# Serine--tRNA ligase (serS) in Zymomonas mobilis [Q5NNV0]

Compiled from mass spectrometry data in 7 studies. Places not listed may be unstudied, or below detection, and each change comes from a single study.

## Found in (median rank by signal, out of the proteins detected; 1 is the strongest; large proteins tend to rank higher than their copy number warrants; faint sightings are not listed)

- cultured cells  #280 of 1500 (7 studies, 180 to 380)

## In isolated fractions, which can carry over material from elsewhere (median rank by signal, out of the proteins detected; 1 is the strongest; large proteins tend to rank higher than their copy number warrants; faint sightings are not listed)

- cultured cells, culture medium  #150 of 1200 (1 study)

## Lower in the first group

- extracellular fraction (culture supernatant) of Zymomonas mobilis ZM4 expressing Caulobacter crescentus glycosyl hydrolase GH3 | cellobiose-adapted growth vs glucose growth | 2× (n=3)
- extracellular fraction (culture supernatant) of Zymomonas mobilis ZM4 expressing Caulobacter crescentus glycosyl hydrolase GH3 | sucrose-adapted growth vs glucose growth | 1.7× (n=3)